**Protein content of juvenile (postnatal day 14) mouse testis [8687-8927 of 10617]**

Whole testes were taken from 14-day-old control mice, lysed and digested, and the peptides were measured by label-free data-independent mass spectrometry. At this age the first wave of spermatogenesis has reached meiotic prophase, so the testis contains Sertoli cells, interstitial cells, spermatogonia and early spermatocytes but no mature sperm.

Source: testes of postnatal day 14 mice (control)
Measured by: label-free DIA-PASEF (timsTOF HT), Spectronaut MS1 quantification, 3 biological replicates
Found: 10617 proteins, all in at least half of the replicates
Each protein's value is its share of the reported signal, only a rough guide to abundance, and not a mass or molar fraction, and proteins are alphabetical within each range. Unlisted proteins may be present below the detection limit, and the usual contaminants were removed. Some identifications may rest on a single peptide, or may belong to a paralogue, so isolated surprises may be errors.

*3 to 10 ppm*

| symbol | description |
| --- | --- |
| 0610009B22Rik | RIKEN cDNA 0610009B22 gene |
| 2310009B15Rik | RIKEN cDNA 2310009B15 gene |
| Abca6 | ATP-binding cassette sub-family A member 6 |
| Adcy7 | Adenylate cyclase type 7 |
| Adgrf5 | Adhesion G protein-coupled receptor F5 |
| Agr2 | Anterior gradient protein 2 homolog |
| Ak8 | Adenylate kinase 8 |
| Alg10b | Dol-P-Glc:Glc(2)Man(9)GlcNAc(2)-PP-Dol alpha-1,2-glucosyltransferase |
| Alkbh1 | Nucleic acid dioxygenase ALKBH1 |
| Angel1 | Protein angel homolog 1 |
| Anks3 | Ankyrin repeat and SAM domain-containing protein 3 |
| Anxa8 | Annexin A8 |
| Apobr | Apolipoprotein B receptor |
| Aqp1 | Aquaporin-1 |
| Arhgap28 | Rho GTPase-activating protein 28 |
| Arl14epl | ARL14 effector protein-like |
| Arl6ip6 | ADP-ribosylation factor-like protein 6-interacting protein 6 |
| B3galnt2 | UDP-GalNAc:beta-1,3-N-acetylgalactosaminyltransferase 2 |
| B630019K06Rik | RIKEN cDNA B630019K06 gene |
| Bbs5 | BBSome complex member BBS5 |
| Bod1 | Biorientation of chromosomes in cell division protein 1 |
| Brpf3 | Bromodomain and PHD finger-containing protein 3 |
| Bscl2 | Seipin |
| C1qc | Complement C1q subcomponent subunit C |
| Ca13 | Carbonic anhydrase 13 |
| Ca8 | Carbonic anhydrase-related protein |
| Camk2b | Calcium/calmodulin-dependent protein kinase type II subunit beta |
| Castor2 | Cytosolic arginine sensor for mTORC1 subunit 2 |
| Ccdc152 | Coiled-coil domain-containing 152 |
| Ccdc32 | Coiled-coil domain-containing protein 32 |
| Ccdc57 | Coiled-coil domain-containing protein 57 |
| Ccpg1 | Cell cycle progression protein 1 |
| Cd59a | CD59A glycoprotein |
| Cd5l | CD5 antigen-like |
| Cdip1 | Cell death-inducing p53-target protein 1 |
| Cdk8 | Cyclin-dependent kinase 8 |
| Cfap251 | Cilia- and flagella-associated protein 251 |
| Cfap52 | Cilia- and flagella-associated protein 52 |
| Cfap70 | Cilia- and flagella-associated protein 70 |
| Chchd5 | Coiled-coil-helix-coiled-coil-helix domain-containing protein 5 |
| Cln3 | Battenin |
| Col4a3 | Collagen alpha-3(IV) chain |
| Colec11 | Collectin-11 |
| Cox7a2 | Cytochrome c oxidase subunit 7A2, mitochondrial |
| Csnk1e | Casein kinase I isoform epsilon |
| Cx3cl1 | Fractalkine |
| Cyp2e1 | Cytochrome P450 2E1 |
| Derpc | Decreased expression in renal and prostate cancer protein |
| Dhx33 | ATP-dependent RNA helicase DHX33 |
| Dhx57 | Putative ATP-dependent RNA helicase DHX57 |
| Dlk1 | Protein delta homolog 1 |
| Dnaaf3 | Dynein axonemal assembly factor 3 |
| Dnajb3 | DnaJ homolog subfamily B member 3 |
| Dnali1 | Axonemal dynein light intermediate polypeptide 1 |
| Dsp | Desmoplakin |
| Dtwd1 | tRNA-uridine aminocarboxypropyltransferase 1 |
| Dusp22 | Dual specificity protein phosphatase 22 |
| Ear1 | Eosinophil cationic protein 1 |
| Efhc1 | EF-hand domain-containing protein 1 |
| Ehhadh | Peroxisomal bifunctional enzyme |
| Ell2 | RNA polymerase II elongation factor ELL2 |
| Elovl1 | Very long chain fatty acid elongase 1 |
| Emsy | BRCA2-interacting transcriptional repressor EMSY |
| Etfrf1 | Electron transfer flavoprotein regulatory factor 1 |
| Etl4 | Enhancer trap locus 4 |
| Etv3 | ETS translocation variant 3 |
| Eva1b | Protein eva-1 homolog B |
| Fam117a | Protein FAM117A |
| Fanca | Fanconi anemia group A protein homolog |
| Fdxacb1 | Ferredoxin-fold anticodon-binding domain-containing protein 1 homolog |
| Flywch1 | FLYWCH-type zinc finger-containing protein 1 |
| Fnip2 | Folliculin-interacting protein 2 |
| Folr1 | Folate receptor alpha |
| Foxj2 | Forkhead box protein J2 |
| Fthl17b | Ferritin |
| Gas1 | Growth arrest-specific protein 1 |
| Ghitm | Growth hormone-inducible transmembrane protein |
| Glb1l2 | Beta-galactosidase |
| Gm9 | Predicted gene 9 |
| Gpr37 | Prosaposin receptor GPR37 |
| Gps2 | G protein pathway suppressor 2 |
| Grcc10 | Protein C10 |
| Greb1l | GREB1-like protein |
| Gsta5 | Glutathione S-transferase |
| Gtf2a1l | TFIIA-alpha and beta-like factor |
| Haghl | Hydroxyacylglutathione hydrolase-like protein |
| Hbb-bh0 | Hemoglobin subunit beta-H0 |
| Hbp1 | HMG box-containing protein 1 |
| Hmgn3 | High mobility group nucleosome-binding domain-containing protein 3 |
| Hspa1l | Heat shock 70 kDa protein 1-like |
| Icoslg | ICOS ligand |
| Ifnar1 | Interferon alpha/beta receptor 1 |
| Igfbp3 | Insulin-like growth factor-binding protein 3 |
| Ighv9-3 | Immunoglobulin heavy variable V9-3 |
| Igkv6-15 | Immunoglobulin kappa variable 6-15 |
| Igkv6-32 | Immunoglobulin kappa variable 6-32 |
| Irak1 | Interleukin-1 receptor-associated kinase 1 |
| Itpr3 | Inositol 1,4,5-trisphosphate-gated calcium channel ITPR3 |
| Josd2 | Josephin-2 |
| Jun | Transcription factor Jun |
| Kat6a | Histone acetyltransferase KAT6A |
| Kctd17 | Potassium channel tetramerisation domain-containing 17 |
| Kdm4c | Lysine-specific demethylase 4C |
| Kif9 | Kinesin-like protein KIF9 |
| Klhl26 | Kelch-like protein 26 |
| Klk1 | Kallikrein-1 |
| Lipo2 | Lipase |
| Lrp2 | Low-density lipoprotein receptor-related protein 2 |
| Lrrc34 | Leucine-rich repeat-containing protein 34 |
| Lzts1 | Leucine zipper putative tumor suppressor 1 |
| Mansc1 | MANSC domain-containing protein 1 |
| Map3k3 | Mitogen-activated protein kinase kinase kinase 3 |
| Map4k3 | Mitogen-activated protein kinase kinase kinase kinase 3 |
| Map9 | Microtubule-associated protein 9 |
| Mbl1 | Mannose-binding protein A |
| Meikin | Meiosis-specific kinetochore protein |
| Mfap3 | Microfibril-associated glycoprotein 3 |
| Mndal | Myeloid cell nuclear differentiation antigen-like protein |
| Mob3a | MOB kinase activator 3A |
| Mplkip | M-phase-specific PLK1-interacting protein |
| Mpped2 | Metallophosphoesterase MPPED2 |
| Mrm3 | rRNA methyltransferase 3, mitochondrial |
| Mrnip | MRN complex-interacting protein |
| Msl2 | E3 ubiquitin-protein ligase MSL2 |
| Msmo1 | Methylsterol monooxygenase 1 |
| Mst1r | Macrophage-stimulating protein receptor |
| Mterf4 | Transcription termination factor 4, mitochondrial |
| Mtf2 | Metal-response element-binding transcription factor 2 |
| Naa11 | N-alpha-acetyltransferase 11 |
| Ndfip1 | NEDD4 family-interacting protein 1 |
| Neil2 | Endonuclease 8-like 2 |
| Nek2 | Serine/threonine-protein kinase Nek2 |
| Nkap | NF-kappa-B-activating protein |
| Nrip2 | Nuclear receptor-interacting protein 2 |
| Nufip1 | FMR1-interacting protein NUFIP1 |
| Nynrin | Protein NYNRIN |
| Orc6 | Origin recognition complex subunit 6 |
| Otud3 | OTU domain-containing protein 3 |
| P01804 | Ig heavy chain V-III region HPC76 |
| Pabpc6 | Polyadenylate-binding protein |
| Pbld1 | Phenazine biosynthesis-like domain-containing protein 1 |
| Pde4a | 3',5'-cyclic-AMP phosphodiesterase 4A |
| Pdgfc | Platelet-derived growth factor C |
| Pebp4 | Phosphatidylethanolamine-binding protein 4 |
| Pex16 | Peroxisomal membrane protein PEX16 |
| Phc3 | Polyhomeotic-like protein 3 |
| Pik3ap1 | Phosphoinositide 3-kinase adapter protein 1 |
| Pinx1 | PIN2/TERF1-interacting telomerase inhibitor 1 |
| Plekhm1 | Pleckstrin homology domain-containing family M member 1 |
| Pnmt | Phenylethanolamine N-methyltransferase |
| Pomk | Protein O-mannose kinase |
| Ppp1r16a | Protein phosphatase 1 regulatory subunit 16A |
| Prkce | Protein kinase C epsilon type |
| Prkx | cAMP-dependent protein kinase catalytic subunit PRKX |
| Prph | Peripherin |
| Prr11 | Proline-rich protein 11 |
| Prr3 | Proline-rich protein 3 |
| Ptgds | Prostaglandin-H2 D-isomerase |
| Ptov1 | Prostate tumor-overexpressed gene 1 protein homolog |
| Q9D7E4 | UPF0449 protein C19orf25 homolog |
| Rab36 | Ras-related protein Rab-36 |
| Rapgef1 | Rap guanine nucleotide exchange factor (GEF) 1 |
| Rell1 | RELT-like protein 1 |
| Reln | Reelin |
| Rfx3 | Transcription factor RFX3 |
| Rhox7a | Reproductive homeobox 7A |
| Rnf167 | E3 ubiquitin-protein ligase RNF167 |
| Rnf168 | E3 ubiquitin-protein ligase RNF168 |
| Rnf169 | E3 ubiquitin-protein ligase RNF169 |
| Rnf32 | RING finger protein 32 |
| Rnf5 | E3 ubiquitin-protein ligase RNF5 |
| Rps6ka2 | Ribosomal protein S6 kinase alpha-2 |
| Rps6kb2 | Ribosomal protein S6 kinase beta-2 |
| Rtkn | Rhotekin |
| Saa4 | Serum amyloid A-4 protein |
| Samd9l | Sterile alpha motif domain-containing protein 9-like |
| Scly | Selenocysteine lyase |
| Selenon | Selenoprotein N |
| Sema4c | Semaphorin-4C |
| Serpina3a | Serine protease inhibitor A3A |
| Serpine2 | Glia-derived nexin |
| Sesn3 | Sestrin-3 |
| Sgce | Epsilon-sarcoglycan |
| Shf | SH2 domain-containing adapter protein F |
| Shroom3 | Protein Shroom3 |
| Sirt4 | NAD-dependent protein lipoamidase sirtuin-4, mitochondrial |
| Slc12a5 | Solute carrier family 12 member 5 |
| Slc1a5 | Amino acid transporter |
| Slc22a19 | Solute carrier family 22 member 19 |
| Slc30a7 | Zinc transporter 7 |
| Slc38a7 | Sodium-coupled neutral amino acid transporter 7 |
| Slc7a8 | Large neutral amino acids transporter small subunit 2 |
| Slx4 | Structure-specific endonuclease subunit SLX4 |
| Smim26 | Gene model 561, (NCBI) |
| Snapc2 | snRNA-activating protein complex subunit 2 |
| Snx10 | Sorting nexin-10 |
| Socs5 | Suppressor of cytokine signaling 5 |
| Sox13 | Transcription factor SOX-13 |
| Spp2 | Secreted phosphoprotein 24 |
| Srr | Serine racemase |
| Ss18 | Protein SSXT |
| Stambpl1 | AMSH-like protease |
| Swsap1 | ATPase SWSAP1 |
| Tbx1 | T-box transcription factor TBX1 |
| Themis2 | Protein THEMIS2 |
| Timm10b | Mitochondrial import inner membrane translocase subunit Tim10 B |
| Timm29 | Mitochondrial import inner membrane translocase subunit Tim29 |
| Tmem231 | Transmembrane protein 231 |
| Tmem38b | Trimeric intracellular cation channel type B |
| Tmem63a | Mechanosensitive cation channel TMEM63A |
| Tmem67 | Meckelin |
| Tmem68 | DGAT1/2-independent enzyme synthesizing storage lipids |
| Tmem97 | Sigma intracellular receptor 2 |
| Tmsb15b1 | Thymosin beta |
| Tnfaip8l2 | Tumor necrosis factor alpha-induced protein 8-like protein 2 |
| Tnfrsf1a | Tumor necrosis factor receptor superfamily member 1A |
| Trappc6a | Trafficking protein particle complex subunit 6A |
| Trim9 | E3 ubiquitin-protein ligase TRIM9 |
| Tshz2 | Teashirt homolog 2 |
| Ttc9 | Tetratricopeptide repeat protein 9A |
| Twnk | Twinkle mtDNA helicase |
| Ubr3 | E3 ubiquitin-protein ligase |
| Ubxn8 | UBX domain-containing protein 8 |
| Usp20 | Ubiquitin carboxyl-terminal hydrolase 20 |
| Vamp2 | Vesicle-associated membrane protein 2 |
| Vill | Villin-like protein |
| Vps9d1 | VPS9 domain-containing protein 1 |
| Wdr93 | WD repeat-containing protein 93 |
| Wfs1 | Wolframin |
| Xpo6 | Exportin-6 |
| Xxylt1 | Xyloside xylosyltransferase 1 |
| Zbtb18 | Zinc finger and BTB domain-containing protein 18 |
| Zbtb46 | Zinc finger and BTB domain-containing protein 46 |
| Zc3h6 | Zinc finger CCCH domain-containing protein 6 |
| Zc3hav1l | Zinc finger CCCH-type antiviral protein 1-like |
| Zcchc24 | Zinc finger CCHC domain-containing protein 24 |
| Zfp105 | Zinc finger protein 105 |
| Znf518a | Zinc finger protein 518A |
| Znf536 | Zinc finger protein 536 |
| Znf592 | Zinc finger protein 592 |
| Znf76 | Zinc finger protein 76 |